**Cystathionine gamma-lyase (cthl), Danio rerio [ENSDARP00000119651]**

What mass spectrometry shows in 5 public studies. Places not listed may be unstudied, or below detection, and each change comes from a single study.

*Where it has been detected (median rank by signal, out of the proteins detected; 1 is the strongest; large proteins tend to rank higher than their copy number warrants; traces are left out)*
  ventricle; rank 310 of 5000 (1 study)
  gastrointestinal tract; rank 920 of 1700 (1 study)
  liver; rank 1700 of 5200 (1 study)
  eye; rank 1500 of 2700 (1 study)
  atrium; rank 2600 of 5300 (1 study)
  larva; rank 3000 of 6000 (1 study)